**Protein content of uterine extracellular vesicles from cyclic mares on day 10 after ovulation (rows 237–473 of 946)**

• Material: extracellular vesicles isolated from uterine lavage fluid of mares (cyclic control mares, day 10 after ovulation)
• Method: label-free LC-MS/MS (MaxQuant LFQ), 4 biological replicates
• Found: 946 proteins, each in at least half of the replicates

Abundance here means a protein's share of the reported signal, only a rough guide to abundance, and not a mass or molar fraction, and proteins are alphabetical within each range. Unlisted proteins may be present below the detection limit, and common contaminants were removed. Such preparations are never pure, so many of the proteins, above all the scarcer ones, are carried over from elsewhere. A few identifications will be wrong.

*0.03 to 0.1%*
id	protein
NP_001157336.1	60S ribosomal protein L7
NP_001182442.1	60S ribosomal protein L18
NP_001229375.1	receptor of activated protein C kinase 1
NP_001243850.1	poly(rC)-binding protein 1
SOD1	Superoxide dismutase [Cu-Zn]
TLR2	Toll-like receptor 2
TXN	Thioredoxin
XP_001487927.1	acyl-CoA-binding protein isoform X2
XP_001488151.1	ruvB-like 1
XP_001490235.1	ruvB-like 2 isoform X1
XP_001490657.3	glucose-6-phosphate isomerase
XP_001491228.1	tubulin beta chain
XP_001492386.1	tyrosine-protein kinase Yes isoform X2
XP_001492849.2	4-trimethylaminobutyraldehyde dehydrogenase isoform X1
XP_001493066.1	myosin regulatory light polypeptide 9 isoform X2
XP_001493566.1	plastin-1
XP_001494002.2	chloride intracellular channel protein 6 isoform X2
XP_001494215.3	prominin-2 isoform X1
XP_001494439.2	actin-related protein 2 isoform X2
XP_001494732.1	cysteine and glycine-rich protein 1
XP_001495425.1	glutathione S-transferase Mu 1 isoform X3
XP_001495448.1	protein/nucleic acid deglycase DJ-1 isoform X3
XP_001496882.1	peroxiredoxin-6
XP_001497748.1	STE20-like serine/threonine-protein kinase isoform X1
XP_001498643.1	ADP-ribosylation factor-like protein 3
XP_001499912.2	coactosin-like protein
XP_001501800.3	F-actin-capping protein subunit beta isoform X2
XP_001503302.1	synaptosomal-associated protein 23 isoform X3
XP_001503325.1	WAP four-disulfide core domain protein 2
XP_001503630.1	14-3-3 protein theta
XP_001504803.1	vitelline membrane outer layer protein 1 homolog
XP_001504932.1	calreticulin
XP_001505187.2	purine nucleoside phosphorylase
XP_001914740.2	membrane-associated progesterone receptor component 1
XP_001915132.2	elongation factor 2
XP_003364478.1	synaptotagmin-like protein 1
XP_003364683.1	Golgi apparatus protein 1
XP_005598723.1	procollagen-lysine,2-oxoglutarate 5-dioxygenase 3 isoform X3
XP_005599043.1	small integral membrane protein 22 isoform X2
XP_005601451.1	isocitrate dehydrogenase
XP_005603520.2	ADP-ribosylation factor 6
XP_005604684.1	protein-glutamine gamma-glutamyltransferase 2
XP_005604849.2	breast carcinoma-amplified sequence 1 isoform X4
XP_005607233.1	adenylyl cyclase-associated protein 1 isoform X1
XP_005610680.2	tubulin alpha-1D chain
XP_005614124.2	X-linked retinitis pigmentosa GTPase regulator isoform X5
XP_014583615.1	vacuolar protein sorting-associated protein 28 homolog
XP_014586907.1	actin-related protein 2/3 complex subunit 4 isoform X14
XP_014588112.1	programmed cell death protein 10 isoform X1
XP_014590255.1	multivesicular body subunit 12A isoform X4
XP_023472452.1	mesothelin isoform X1
XP_023472656.1	G-protein coupled receptor family C group 5 member B
XP_023474734.1	glutamine--fructose-6-phosphate aminotransferase
XP_023475398.1	peroxidasin homolog isoform X1
XP_023475573.1	transforming protein RhoA isoform X1
XP_023476202.1	dystroglycan
XP_023476834.1	procollagen-lysine,2-oxoglutarate 5-dioxygenase 2 isoform X4
XP_023477927.1	nck-associated protein 1 isoform X2
XP_023478395.1	heparan-sulfate 6-O-sulfotransferase 1
XP_023478507.1	ras-related protein Ral-B isoform X1
XP_023480130.1	serpin B9
XP_023480131.1	serpin B6
XP_023480213.1	N-acetyllactosaminide beta-1,6-N-acetylglucosaminyl-transferase isoform X2
XP_023482492.1	beta-1,4-galactosyltransferase 5
XP_023482745.1	dnaJ homolog subfamily C member 5
XP_023483543.1	galectin-3
XP_023483718.1	MAGUK p55 subfamily member 5 isoform X1
XP_023483748.1	alpha-actinin-1 isoform X1
XP_023484241.1	creatine kinase B-type
XP_023484357.1	cysteine-rich protein 2
XP_023484632.1	78 kDa glucose-regulated protein
XP_023484726.1	adenylate kinase isoenzyme 1 isoform X2
XP_023485444.1	Golgi-associated plant pathogenesis-related protein 1 isoform X1
XP_023486776.1	alcohol dehydrogenase
XP_023486791.1	protein kinase C and casein kinase substrate in neurons protein 2 isoform X6
XP_023486920.1	early endosome antigen 1 isoform X3
XP_023489001.1	rab GDP dissociation inhibitor alpha
XP_023489015.1	V-type proton ATPase subunit S1
XP_023490613.1	N-acetylated-alpha-linked acidic dipeptidase 2-like, partial
XP_023490651.1	retinoic acid receptor responder protein 1-like isoform X3
XP_023491582.1	6-phosphogluconate dehydrogenase, decarboxylating
XP_023492515.1	complement factor I isoform X3
XP_023492978.1	vacuolar protein sorting-associated protein 4A isoform X2
XP_023493398.1	beta-mannosidase
XP_023494588.1	guanine nucleotide-binding protein G(i) subunit alpha-1
XP_023494647.1	synaptophysin-like protein 1
XP_023494713.1	ras-related protein Ral-A
XP_023495553.1	UPF0606 protein KIAA1549 homolog
XP_023496078.1	membrane cofactor protein
XP_023496606.1	beta-1,4-galactosyltransferase 3 isoform X2
XP_023496670.1	immunoglobulin superfamily member 8 isoform X2
XP_023496893.1	protein S100-A14
XP_023496896.1	protein S100-A16
XP_023496950.1	selenium-binding protein 1
XP_023497179.1	F-actin-capping protein subunit alpha-1
XP_023497317.1	phosphoglycerate mutase 1
XP_023498088.1	protein lifeguard 3 isoform X2
XP_023499518.1	CD63 antigen
XP_023500056.1	azurocidin
XP_023502544.1	phosphatidylinositol 4-kinase alpha isoform X1
XP_023502588.1	14-3-3 protein eta
XP_023502796.1	dynein light chain 1, cytoplasmic
XP_023503023.1	vacuolar protein sorting-associated protein 37B isoform X1
XP_023503720.1	serpin B11
XP_023503816.1	immunoglobulin lambda constant 7
XP_023504737.1	redox-regulatory protein FAM213A isoform X4
XP_023506443.1	unconventional myosin-VI isoform X7
XP_023506727.1	myristoylated alanine-rich C-kinase substrate
XP_023507421.1	nucleoside diphosphate kinase B isoform X1
XP_023507541.1	rho GDP-dissociation inhibitor 1
XP_023507664.1	soluble calcium-activated nucleotidase 1 isoform X1
XP_023508284.1	ras-related protein Rab-5C
XP_023509885.1	syntaxin-3 isoform X2
XP_023510168.1	calpain-1 catalytic subunit
XP_023511350.1	prostasin isoform X2

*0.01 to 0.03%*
id	name
HSP90AB1	Heat shock protein HSP 90-beta
NP_001296199.1	actin-related protein 2/3 complex subunit 3
XP_001488074.1	40S ribosomal protein S9
XP_001489661.1	macrophage migration inhibitory factor
XP_001491042.1	leucine-rich repeat LGI family member 3
XP_001491874.2	sialidase-1
XP_001492034.1	40S ribosomal protein S11
XP_001492347.3	multifunctional protein ADE2
XP_001492525.1	60S ribosomal protein L27
XP_001493347.1	ras-related protein Rab-1A
XP_001493593.1	heat shock protein 105 kDa isoform X2
XP_001494894.2	40S ribosomal protein S3
XP_001495816.1	growth factor receptor-bound protein 2 isoform X1
XP_001496310.3	serine/threonine-protein phosphatase 2A 65 kDa regulatory subunit A alpha isoform
XP_001496413.1	40S ribosomal protein S6
XP_001497144.1	60S ribosomal protein L4
XP_001497719.1	V-type proton ATPase subunit d 1
XP_001498024.1	40S ribosomal protein S2
XP_001498092.1	40S ribosomal protein S16
XP_001498096.2	eukaryotic initiation factor 4A-II
XP_001498225.2	threonine--tRNA ligase, cytoplasmic
XP_001499173.3	alpha-2-macroglobulin
XP_001499741.2	UPF0764 protein C16orf89 homolog
XP_001500149.1	T-complex protein 1 subunit gamma
XP_001500854.1	heat shock 70 kDa protein 13 isoform X1
XP_001502264.2	protein lin-7 homolog C
XP_001503419.2	phospholipid transfer protein
XP_001503911.2	annexin A7 isoform X2
XP_001504224.1	tubulin alpha-1A chain
XP_001914764.3	coatomer subunit alpha isoform X2
XP_001914834.1	ras-related protein Rab-8A isoform X2
XP_001915855.3	ephrin-A1
XP_001915871.2	choline transporter-like protein 2 isoform X3
XP_001916291.1	cAMP-dependent protein kinase type II-alpha regulatory subunit
XP_001916911.4	lysosomal protective protein
XP_003362600.1	V-type proton ATPase 116 kDa subunit a isoform X4
XP_003363789.1	stathmin domain-containing protein 1 isoform X2
XP_003364192.2	endoglin
XP_003364519.1	dihydropyrimidinase-related protein 2 isoform X2
XP_005596245.1	calpain small subunit 1 isoform X2
XP_005600040.2	spectrin beta chain, non-erythrocytic 1 isoform X2
XP_005606554.1	ubiquitin-conjugating enzyme E2 N
XP_005606705.1	60S ribosomal protein L3
XP_005615220.2	tumor-associated calcium signal transducer 2
XP_014583228.1	60S ribosomal protein L17
XP_014584179.1	60S ribosomal protein L26
XP_014584784.1	60S ribosomal protein L10
XP_014588370.1	V-type proton ATPase catalytic subunit A
XP_014588417.1	type 2 lactosamine alpha-2,3-sialyltransferase isoform X3
XP_014594955.2	C4b-binding protein alpha chain
XP_014595289.1	platelet-activating factor acetylhydrolase IB subunit gamma
XP_014595573.2	inaD-like protein isoform X6
XP_014595631.1	V-set domain-containing T-cell activation inhibitor 1 isoform X2
XP_014597308.2	AP-2 complex subunit beta isoform X2
XP_023472357.1	Na(+)/H(+) exchange regulatory cofactor NHE-RF2 isoform X3
XP_023474238.1	beta-galactoside alpha-2,6-sialyltransferase 2 isoform X1
XP_023474461.1	protein disulfide-isomerase A3
XP_023475742.1	carbohydrate sulfotransferase 14
XP_023475971.1	filamin-B isoform X3
XP_023476051.1	protein kinase C delta type isoform X2
XP_023477363.1	S-formylglutathione hydrolase isoform X1
XP_023477691.1	growth arrest-specific protein 6
XP_023478394.1	pleckstrin homology domain-containing family B member 2 isoform X2
XP_023478718.1	proteasome activator complex subunit 1
XP_023479984.1	flotillin-1 isoform X1
XP_023481225.1	60S ribosomal protein L18a
XP_023481453.1	C-C motif chemokine 28
XP_023481694.1	major prion protein isoform X1
XP_023482027.1	syntenin-2 isoform X2
XP_023482313.1	bactericidal permeability-increasing protein isoform X1
XP_023482796.1	heterogeneous nuclear ribonucleoprotein K isoform X4
XP_023483227.1	cytoplasmic aconitate hydratase isoform X2
XP_023484417.1	prostaglandin reductase 1
XP_023484553.1	ras-related protein Rab-14
XP_023484818.1	spectrin alpha chain, non-erythrocytic 1 isoform X10
XP_023485192.1	ectonucleoside triphosphate diphosphohydrolase 2 isoform X1
XP_023485229.1	cysteine-rich tail protein 1 isoform X2
XP_023485276.1	arrestin domain-containing protein 1 isoform X2
XP_023486042.1	ATP-dependent 6-phosphofructokinase, liver type
XP_023486150.1	charged multivesicular body protein 2b isoform X1
XP_023486549.1	neuronal membrane glycoprotein M6-a isoform X3
XP_023486728.1	platelet-derived growth factor receptor-like protein
XP_023487539.1	cysteine and glycine-rich protein 2
XP_023487586.1	DCC-interacting protein 13-beta isoform X1
XP_023487606.1	netrin-4 isoform X4
XP_023487997.1	kinesin-1 heavy chain
XP_023489912.1	ubiquitin-like modifier-activating enzyme 1
XP_023490048.1	spermine synthase
XP_023490123.1	MARCKS-related protein
XP_023490387.1	serine incorporator 2
XP_023490652.1	retinoic acid receptor responder protein 1
XP_023492061.1	N-acetylgalactosaminyltransferase 7 isoform X3
XP_023493164.1	membrane-bound transcription factor site-1 protease
XP_023493277.1	adenine phosphoribosyltransferase isoform X2
XP_023494315.1	spondin-2
XP_023494904.1	sorcin isoform X2
XP_023496279.1	sodium/potassium-transporting ATPase subunit beta-1
XP_023497091.1	D-3-phosphoglycerate dehydrogenase isoform X1
XP_023497107.1	mannosyl-oligosaccharide 1,2-alpha-mannosidase IB isoform X5
XP_023498089.1	actin-related protein 2/3 complex subunit 2
XP_023498319.1	UDP-GlcNAc:betaGal beta-1,3-N-acetylglucosaminyltransferase 7
XP_023499728.1	cullin-associated NEDD8-dissociated protein 1 isoform X1
XP_023500093.1	phospholipid hydroperoxide glutathione peroxidase, mitochondrial isoform X2
XP_023500727.1	hypoxia up-regulated protein 1 isoform X3
XP_023501084.1	peroxiredoxin-2 isoform X2
XP_023501587.1	folate receptor alpha isoform X2
XP_023502018.1	polypeptide N-acetylgalactosaminyltransferase 2 isoform X3
XP_023502492.1	glutathione S-transferase theta-3-like
XP_023502812.1	ras-related protein Rab-35
XP_023504323.1	ras-related protein Rab-2A
XP_023504358.1	tyrosine-protein kinase Lyn isoform X1
XP_023504749.1	protein EFR3 homolog A isoform X2
XP_023505426.1	alpha-mannosidase 2x isoform X2
XP_023506824.1	rho GTPase-activating protein 18 isoform X4
XP_023509595.1	uteroglobin isoform X1
XP_023510076.1	peroxiredoxin-5, mitochondrial
XP_023510324.1	serine/threonine-protein phosphatase PP1-alpha catalytic subunit
XP_023510333.1	coronin-1B
XP_023510420.1	SH3 and multiple ankyrin repeat domains protein 2 isoform X1
XP_023510579.1	toll-interacting protein isoform X1
XP_023510927.1	protein tweety homolog 3 isoform X2
XP_023511038.1	brain-specific angiogenesis inhibitor 1-associated protein 2-like protein 1